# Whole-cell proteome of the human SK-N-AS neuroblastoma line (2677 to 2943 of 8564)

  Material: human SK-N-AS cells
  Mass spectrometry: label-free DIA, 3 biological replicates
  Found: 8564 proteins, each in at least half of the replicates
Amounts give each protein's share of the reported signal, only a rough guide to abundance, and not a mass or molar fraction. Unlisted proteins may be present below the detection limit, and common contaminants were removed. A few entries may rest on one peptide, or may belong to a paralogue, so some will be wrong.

LOC122394732 (Uncharacterized protein): 50 ppm; TRIQK (Triple QxxK/R motif-containing protein): 50 ppm; DACH1 (Dachshund homolog 1): 50 ppm; P3H4 (Endoplasmic reticulum protein SC65): 50 ppm; SPTLC2 (Serine palmitoyltransferase 2): 50 ppm; FAM136A (Protein FAM136A): 50 ppm; CCDC59 (Thyroid transcription factor 1-associated protein 26): 50 ppm; ABL2 (Tyrosine-protein kinase ABL2): 50 ppm; SLC25A15 (Mitochondrial ornithine transporter 1): 50 ppm; NDUFA13 (NADH dehydrogenase [ubiquinone] 1 alpha subcomplex subunit 13): 50 ppm; ABRAXAS2 (BRISC complex subunit Abraxas 2): 50 ppm.
RAB6A (Ras-related protein Rab-6A): 50 ppm; KIAA1549 (UPF0606 protein KIAA1549): 50 ppm; CHD1L (Chromodomain-helicase-DNA-binding protein 1-like): 50 ppm; USP40 (Ubiquitin carboxyl-terminal hydrolase 40): 50 ppm; CDC42EP4 (Cdc42 effector protein 4): 50 ppm; USP24 (Ubiquitin carboxyl-terminal hydrolase 24): 50 ppm; DNTTIP2 (Deoxynucleotidyltransferase terminal-interacting protein 2): 50 ppm; PFKL (ATP-dependent 6-phosphofructokinase, liver type): 50 ppm; GOLM2 (Protein GOLM2): 49 ppm; NAB2 (NGFI-A-binding protein 2): 49 ppm; CCDC12 (Coiled-coil domain-containing protein 12): 49 ppm.
FLOT1 (Flotillin-1): 49 ppm; GNG2 (Guanine nucleotide-binding protein G(I)/G(S)/G(O) subunit gamma-2): 49 ppm; SRSF4 (Serine/arginine-rich splicing factor 4): 49 ppm; NUDT12 (NAD-capped RNA hydrolase NUDT12): 49 ppm; MRPL18 (Large ribosomal subunit protein uL18m): 49 ppm; CHMP6 (Charged multivesicular body protein 6): 49 ppm; EXOSC8 (Exosome complex component RRP43): 49 ppm; POLR3F (DNA-directed RNA polymerase III subunit RPC6): 49 ppm; THEM6 (Protein THEM6): 49 ppm; AHCYL1 (S-adenosylhomocysteine hydrolase-like protein 1): 49 ppm; SERPINB1 (Leukocyte elastase inhibitor): 49 ppm.
DDX20 (Probable ATP-dependent RNA helicase DDX20): 49 ppm; PTRHD1 (Putative peptidyl-tRNA hydrolase PTRHD1): 49 ppm; NDRG1 (Protein NDRG1): 49 ppm; DCK (Deoxycytidine kinase): 49 ppm; POLR1E (DNA-directed RNA polymerase I subunit RPA49): 49 ppm; USP8 (Ubiquitin carboxyl-terminal hydrolase 8): 49 ppm; BOD1 (Biorientation of chromosomes in cell division protein 1): 49 ppm; RFC3 (Replication factor C subunit 3): 49 ppm; NKRF (NF-kappa-B-repressing factor): 49 ppm; RTF1 (RNA polymerase-associated protein RTF1 homolog): 49 ppm; TMEM256 (Transmembrane protein 256): 49 ppm.
SCO1 (Protein SCO1 homolog, mitochondrial): 49 ppm; MRPS22 (Small ribosomal subunit protein mS22): 49 ppm; RBP1 (Retinol binding protein 1, cellular): 49 ppm; POLR1D (DNA-directed RNA polymerases I and III subunit RPAC2): 49 ppm; MRPS7 (Small ribosomal subunit protein uS7m): 49 ppm; MRPL2 (Large ribosomal subunit protein uL2m): 49 ppm; SH3BGRL (Adapter SH3BGRL): 49 ppm; CBX8 (Chromobox protein homolog 8): 49 ppm; ARMCX3 (Armadillo repeat-containing X-linked protein 3): 48 ppm; DNAJB6 (DnaJ homolog subfamily B member 6): 48 ppm; UQCR10 (Cytochrome b-c1 complex subunit 9): 48 ppm.
SLC33A1 (Acetyl-coenzyme A transporter 1): 48 ppm; PRRC2A (Protein PRRC2A): 48 ppm; LDAH (Lipid droplet-associated hydrolase): 48 ppm; GTF3C3 (General transcription factor 3C polypeptide 3): 48 ppm; CDK4 (Cyclin-dependent kinase 4): 48 ppm; ZNF184 (Zinc finger protein 184): 48 ppm; PPP1R14B (Protein phosphatase 1 regulatory subunit 14B): 48 ppm; PXMP2 (Peroxisomal membrane protein 2): 48 ppm; LYAR (Cell growth-regulating nucleolar protein): 48 ppm; BRI3BP (BRI3-binding protein): 48 ppm; NUCB2 (Nucleobindin-2): 48 ppm.
E9PSI1 (Transmembrane 9 superfamily member): 48 ppm; S100A8 (Protein S100-A8): 48 ppm; APOE (Apolipoprotein E): 48 ppm; HDGFL3 (Hepatoma-derived growth factor-related protein 3): 48 ppm; CAMSAP2 (Calmodulin-regulated spectrin-associated protein 2): 48 ppm; TUBGCP2 (Gamma-tubulin complex component 2): 48 ppm; LYRM7 (Complex III assembly factor LYRM7): 48 ppm; ANKRD17 (Ankyrin repeat domain-containing protein 17): 48 ppm; AK3 (GTP:AMP phosphotransferase AK3, mitochondrial): 48 ppm; COX20 (Cytochrome c oxidase assembly protein COX20, mitochondrial): 48 ppm; KIF20A (Kinesin-like protein KIF20A): 48 ppm.
GNE (Bifunctional UDP-N-acetylglucosamine 2-epimerase/N-acetylmannosamine kinase): 48 ppm; HEATR3 (HEAT repeat-containing protein 3): 48 ppm; FYN (Tyrosine-protein kinase Fyn): 48 ppm; CHMP4A (Charged multivesicular body protein 4a): 48 ppm; ARMCX2 (Armadillo repeat-containing X-linked protein 2): 48 ppm; RPRD2 (Regulation of nuclear pre-mRNA domain-containing protein 2): 48 ppm; ADO (2-aminoethanethiol dioxygenase): 48 ppm; SRFBP1 (Serum response factor-binding protein 1): 48 ppm; SSU72 (RNA polymerase II subunit A C-terminal domain phosphatase SSU72): 48 ppm; PARP4 (Protein mono-ADP-ribosyltransferase PARP4): 48 ppm; XRCC4 (DNA repair protein XRCC4): 48 ppm.
NSMCE1 (Non-structural maintenance of chromosomes element 1 homolog): 48 ppm; RHOT2 (Mitochondrial Rho GTPase 2): 48 ppm; MRPS10 (Small ribosomal subunit protein uS10m): 48 ppm; UBR7 (Putative E3 ubiquitin-protein ligase UBR7): 48 ppm; NIPSNAP2 (Protein NipSnap homolog 2): 48 ppm; RPA1 (Replication protein A 70 kDa DNA-binding subunit): 48 ppm; STAG2 (Cohesin subunit SA-2): 48 ppm; SOD2 (Superoxide dismutase [Mn], mitochondrial): 48 ppm; VPS33A (Vacuolar protein sorting-associated protein 33A): 48 ppm; PC (Pyruvate carboxylase, mitochondrial): 48 ppm; DBT (Lipoamide acyltransferase component of branched-chain alpha-keto acid dehydrogenase complex, mitochondrial): 48 ppm.
RBM15 (RNA-binding protein 15): 47 ppm; POLR2I (DNA-directed RNA polymerase II subunit RPB9): 47 ppm; IRS4 (Insulin receptor substrate 4): 47 ppm; COL1A1 (Collagen alpha-1(I) chain): 47 ppm; ANKS1A (Ankyrin repeat and SAM domain-containing protein 1A): 47 ppm; MT-ND3 (NADH-ubiquinone oxidoreductase chain 3): 47 ppm; FKBP8 (Peptidyl-prolyl cis-trans isomerase FKBP8): 47 ppm; PXK (PX domain-containing protein kinase-like protein): 47 ppm; EMC2 (ER membrane protein complex subunit 2): 47 ppm; GPN1 (GPN-loop GTPase 1): 47 ppm; CDK5RAP3 (CDK5 regulatory subunit-associated protein 3): 47 ppm.
ALDH6A1 (Methylmalonate-semialdehyde/malonate-semialdehyde dehydrogenase [acylating], mitochondrial): 47 ppm; GTF3C1 (General transcription factor 3C polypeptide 1): 47 ppm; DHPS (Deoxyhypusine synthase): 47 ppm; GRN (Progranulin): 47 ppm; ARPC1A (Actin-related protein 2/3 complex subunit 1A): 47 ppm; NSUN6 (tRNA (cytosine(72)-C(5))-methyltransferase NSUN6): 47 ppm; PHC2 (Polyhomeotic-like protein 2): 47 ppm; SARS2 (Serine--tRNA ligase, mitochondrial): 47 ppm; B3GAT3 (Galactosylgalactosylxylosylprotein 3-beta-glucuronosyltransferase 3): 47 ppm; MRPL15 (Large ribosomal subunit protein uL15m): 47 ppm; KIF11 (Kinesin-like protein KIF11): 47 ppm.
TRNT1 (CCA tRNA nucleotidyltransferase 1, mitochondrial): 47 ppm; GNL2 (Nucleolar GTP-binding protein 2): 47 ppm; GTF2E1 (General transcription factor IIE subunit 1): 47 ppm; C11orf68 (UPF0696 protein C11orf68): 47 ppm; EXOSC7 (Exosome complex component RRP42): 47 ppm; TOR1A (Torsin-1A): 47 ppm; PARN (Poly(A)-specific ribonuclease PARN): 47 ppm; YARS2 (Tyrosine--tRNA ligase, mitochondrial): 47 ppm; LAMA5 (Laminin subunit alpha-5): 47 ppm; ZNF598 (E3 ubiquitin-protein ligase ZNF598): 47 ppm; UCKL1 (Uridine-cytidine kinase-like 1): 47 ppm.
GDAP1 (Ganglioside-induced differentiation-associated protein 1): 47 ppm; LZIC (Protein LZIC): 47 ppm; RDH14 (Retinol dehydrogenase 14): 47 ppm; TSPAN9 (Tetraspanin-9): 47 ppm; ZPR1 (Zinc finger protein ZPR1): 47 ppm; ADPGK (ADP-dependent glucokinase): 46 ppm; DFFA (DNA fragmentation factor subunit alpha): 46 ppm; DHX29 (ATP-dependent RNA helicase DHX29): 46 ppm; SOAT1 (Sterol O-acyltransferase 1): 46 ppm; NACC1 (Nucleus accumbens-associated protein 1): 46 ppm; AK1 (Adenylate kinase isoenzyme 1): 46 ppm.
PIP4K2C (Phosphatidylinositol 5-phosphate 4-kinase type-2 gamma): 46 ppm; SMARCD2 (SWI/SNF-related matrix-associated actin-dependent regulator of chromatin subfamily D member 2): 46 ppm; DHX40 (Probable ATP-dependent RNA helicase DHX40): 46 ppm; SUN1 (SUN domain-containing protein 1): 46 ppm; SZRD1 (SUZ RNA-binding domain-containing): 46 ppm; SORBS3 (Vinexin): 46 ppm; MOCS2 (Molybdopterin synthase catalytic subunit): 46 ppm; RNGTT (mRNA-capping enzyme): 46 ppm; NKTR (NK-tumor recognition protein): 46 ppm; UBE2B (Ubiquitin-conjugating enzyme E2 B): 46 ppm; ATG12 (Ubiquitin-like protein ATG12): 46 ppm.
ZNF638 (Zinc finger protein 638): 46 ppm; TNFAIP8 (Tumor necrosis factor alpha-induced protein 8): 46 ppm; RAD21 (Double-strand-break repair protein rad21 homolog): 46 ppm; TFCP2 (Alpha-globin transcription factor CP2): 46 ppm; GBF1 (Golgi-specific brefeldin A-resistance guanine nucleotide exchange factor 1): 46 ppm; MLLT11 (Protein AF1q): 46 ppm; RAB5A (Ras-related protein Rab-5A): 46 ppm; COA3 (Cytochrome c oxidase assembly factor 3 homolog, mitochondrial): 46 ppm; EXOC5 (Exocyst complex component 5): 46 ppm; PRUNE1 (Exopolyphosphatase PRUNE1): 46 ppm; BCKDHB (2-oxoisovalerate dehydrogenase subunit beta, mitochondrial): 46 ppm.
DDX31 (RNA helicase): 46 ppm; ACOT13 (Acyl-coenzyme A thioesterase 13): 46 ppm; TACO1 (Translational activator of cytochrome c oxidase 1): 46 ppm; CDC34 (Ubiquitin-conjugating enzyme E2 R1): 46 ppm; SMYD2 (N-lysine methyltransferase SMYD2): 46 ppm; PCID2 (PCI domain-containing protein 2): 46 ppm; COIL (Coilin): 46 ppm; PRPSAP1 (Phosphoribosyl pyrophosphate synthase-associated protein 1): 46 ppm; UACA (Uveal autoantigen with coiled-coil domains and ankyrin repeats): 46 ppm; VTI1B (Vesicle transport through interaction with t-SNAREs homolog 1B): 46 ppm; GOLGB1 (Golgin subfamily B member 1): 46 ppm.
LAMTOR1 (Ragulator complex protein LAMTOR1): 46 ppm; THOC1 (THO complex subunit 1): 46 ppm; UBE2S (Ubiquitin-conjugating enzyme E2 S): 46 ppm; NOC4L (Nucleolar complex protein 4 homolog): 46 ppm; SMAP (Small acidic protein): 46 ppm; AFG2B (ATPase family gene 2 protein homolog B): 46 ppm; WNK1 (Serine/threonine-protein kinase WNK1): 46 ppm; NUP88 (Nuclear pore complex protein Nup88): 46 ppm; UBE3A (Ubiquitin-protein ligase E3A): 45 ppm; RNF114 (E3 ubiquitin-protein ligase RNF114): 45 ppm; PDE6D (Retinal rod rhodopsin-sensitive cGMP 3',5'-cyclic phosphodiesterase subunit delta): 45 ppm.
ATRAID (All-trans retinoic acid-induced differentiation factor): 45 ppm; CTBP2 (C-terminal-binding protein 2): 45 ppm; MPZL1 (Myelin protein zero-like protein 1): 45 ppm; DHX37 (Probable ATP-dependent RNA helicase DHX37): 45 ppm; EXOSC1 (Exosome complex component CSL4): 45 ppm; BDH2 (Dehydrogenase/reductase SDR family member 6): 45 ppm; ARL8B (ADP-ribosylation factor-like protein 8B): 45 ppm; HEBP1 (Heme-binding protein 1): 45 ppm; SUPT5H (Transcription elongation factor SPT5): 45 ppm; RSL24D1 (Probable ribosome biogenesis protein RLP24): 45 ppm; MRPL1 (Large ribosomal subunit protein uL1m): 45 ppm.
SRGAP2 (SLIT-ROBO Rho GTPase-activating protein 2): 45 ppm; BUD23 (18S rRNA (guanine-N(7))-methyltransferase): 45 ppm; PSTPIP2 (Proline-serine-threonine phosphatase-interacting protein 2): 45 ppm; SCFD1 (Sec1 family domain-containing protein 1): 45 ppm; NDUFA7 (NADH dehydrogenase [ubiquinone] 1 alpha subcomplex subunit 7): 45 ppm; SEL1L (Protein sel-1 homolog 1): 45 ppm; PRIM2 (DNA primase large subunit): 45 ppm; SYTL1 (Synaptotagmin-like protein 1): 45 ppm, found in 2 of 3; LIMA1 (LIM domain and actin-binding protein 1): 45 ppm; NOL9 (Polynucleotide 5'-hydroxyl-kinase NOL9): 45 ppm; H1-10 (Histone H1.10): 45 ppm.
MRPL9 (Large ribosomal subunit protein bL9m): 45 ppm; PACC1 (Proton-activated chloride channel): 45 ppm; TUT7 (Terminal uridylyltransferase 7): 45 ppm; PHIP (PH-interacting protein): 45 ppm; SLC25A1 (Tricarboxylate transport protein, mitochondrial): 45 ppm; CMTR1 (Cap-specific mRNA (nucleoside-2'-O-)-methyltransferase 1): 45 ppm; SCYL2 (SCY1-like protein 2): 45 ppm; EVL (Ena/VASP-like protein): 45 ppm; RPAP1 (RNA polymerase II-associated protein 1): 45 ppm; ISG20L2 (Interferon-stimulated 20 kDa exonuclease-like 2): 45 ppm; USP9Y (Ubiquitin carboxyl-terminal hydrolase 9Y): 45 ppm.
ITGA5 (Integrin alpha-5): 45 ppm; LIMD2 (LIM domain-containing protein 2): 45 ppm; GUK1 (Guanylate kinase): 45 ppm; UNC119B (Protein unc-119 homolog B): 45 ppm; DNAJA4 (DnaJ homolog subfamily A member 4): 45 ppm; IRF2BP1 (Interferon regulatory factor 2-binding protein 1): 44 ppm; PNO1 (RNA-binding protein PNO1): 44 ppm; MTOR (Serine/threonine-protein kinase mTOR): 44 ppm; MRPL3 (Large ribosomal subunit protein uL3m): 44 ppm; MTX3 (Metaxin-3): 44 ppm; NEDD4 (E3 ubiquitin-protein ligase NEDD4): 44 ppm.
NSD2 (Histone-lysine N-methyltransferase NSD2): 44 ppm; PPP2CA (Serine/threonine-protein phosphatase 2A catalytic subunit alpha isoform): 44 ppm; UBE2E2 (Ubiquitin-conjugating enzyme E2 E2): 44 ppm; PSMG3 (Proteasome assembly chaperone 3): 44 ppm; FBXO22 (F-box only protein 22): 44 ppm; UBAP2 (Ubiquitin-associated protein 2): 44 ppm; UBE2G2 (Ubiquitin-conjugating enzyme E2 G2): 44 ppm; IFIT5 (Interferon-induced protein with tetratricopeptide repeats 5): 44 ppm; ABT1 (Activator of basal transcription 1): 44 ppm; ZNF346 (Zinc finger protein 346): 44 ppm; EGLN1 (Egl nine homolog 1): 44 ppm.
NDUFB11 (NADH dehydrogenase [ubiquinone] 1 beta subcomplex subunit 11, mitochondrial): 44 ppm; ZAP70 (Tyrosine-protein kinase ZAP-70): 44 ppm; GMDS (GDP-mannose 4,6 dehydratase): 44 ppm; IFITM3 (Interferon-induced transmembrane protein 3): 44 ppm; TPM2 (Tropomyosin beta chain): 44 ppm; SMARCD1 (SWI/SNF-related matrix-associated actin-dependent regulator of chromatin subfamily D member 1): 44 ppm; NXF1 (Nuclear RNA export factor 1): 44 ppm; VKORC1 (Vitamin K epoxide reductase complex subunit 1): 44 ppm; LRWD1 (Leucine-rich repeat and WD repeat-containing protein 1): 44 ppm; TRUB1 (Pseudouridylate synthase TRUB1): 44 ppm; IRF2BP2 (Interferon regulatory factor 2-binding protein 2): 44 ppm.
RRP7A (Ribosomal RNA-processing protein 7 homolog A): 44 ppm; MRPL49 (Large ribosomal subunit protein mL49): 44 ppm; CLK3 (Dual specificity protein kinase CLK3): 44 ppm; COMT (Catechol O-methyltransferase): 44 ppm; TBC1D15 (TBC1 domain family member 15): 44 ppm; OAS3 (2'-5'-oligoadenylate synthase 3): 44 ppm; MPG (DNA-3-methyladenine glycosylase): 44 ppm; CDKN2AIPNL (CDKN2AIP N-terminal-like protein): 44 ppm; HSD17B11 (Estradiol 17-beta-dehydrogenase 11): 44 ppm; CKS1B (Cyclin-dependent kinases regulatory subunit 1): 44 ppm; PPP4R2 (Serine/threonine-protein phosphatase 4 regulatory subunit 2): 44 ppm.
STRN3 (Striatin-3): 44 ppm; PPM1A (Protein phosphatase 1A): 43 ppm; UTP25 (U3 small nucleolar RNA-associated protein 25 homolog): 43 ppm.